# Rattus norvegicus Obscurin, cytoskeletal calmodulin and titin-interacting RhoGEF (Obscn)

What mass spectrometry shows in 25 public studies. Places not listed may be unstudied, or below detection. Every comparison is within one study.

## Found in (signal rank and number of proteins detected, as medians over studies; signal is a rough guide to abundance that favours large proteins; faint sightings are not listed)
heart left ventricle  rank 29 of 3300 (3 studies, 20 to 350)
cardiomyocyte-neuron co-culture  rank 130 of 2500 (1 study)
primitive heart tube  rank 290 of 7100 (1 study)
skeletal muscle  rank 260 of 3400 (1 study)
heart  rank 290 of 3200 (10 studies, middle half 190 to 540)
left atrium  rank 390 of 5600 (1 study)
right atrium  rank 400 of 5700 (1 study)
right ventricle  rank 440 of 5300 (1 study)
tibialis anterior muscle  rank 160 of 640 (1 study)
left ventricle  rank 460 of 5400 (1 study)
atrial cardiomyocytes  rank 620 of 4400 (1 study)
hippocampus  rank 3400 of 7100 (2 studies, 79 to 6800)
lung  rank 3500 of 5100 (1 study)

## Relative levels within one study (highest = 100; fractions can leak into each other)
skeletal muscle 100, kidney 21, testis 4, lung 3

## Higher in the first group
3 days of differentiation vs undifferentiated myoblasts — membrane-enriched fraction of rat L6 myoblast cell line differentiated into myotubes — 2.1x (n=3)
7-day myotubes vs undifferentiated myoblasts — membrane-enriched fraction of rat L6 myoblast cell line differentiated into myotubes — 4.2x (n=3)

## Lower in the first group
Tbx18 transduction vs GFP transduction — neonatal rat ventricular myocytes in culture — 1.3x (n=5)

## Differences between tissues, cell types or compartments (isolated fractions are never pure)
cardiac fibroblasts vs cardiomyocytes — Rattus norvegicus — 34x lower (n=3)
lung vs kidney — Rattus norvegicus — 5.7x lower (n=4)
leg muscle vs kidney — Rattus norvegicus — 5.3x higher (n=4)
testis vs kidney — Rattus norvegicus — 4.7x lower (n=4)

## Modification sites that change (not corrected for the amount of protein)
S5639 phosphorylation (A0A0G2JUP3): thapsigargin vs untreated — differentiated rat L6 myotubes — 5.4x higher (n=4)
S6445 phosphorylation (A0A0G2JUP3): hyperosmotic stress vs untreated — differentiated rat L6 myotubes — 1.6x higher (n=3)
S6455 phosphorylation (A0A0G2JUP3): thapsigargin vs untreated — differentiated rat L6 myotubes — 4.2x lower (n=4)
T6451 phosphorylation (A0A0G2JUP3): thapsigargin vs untreated — differentiated rat L6 myotubes — 4.2x lower (n=4)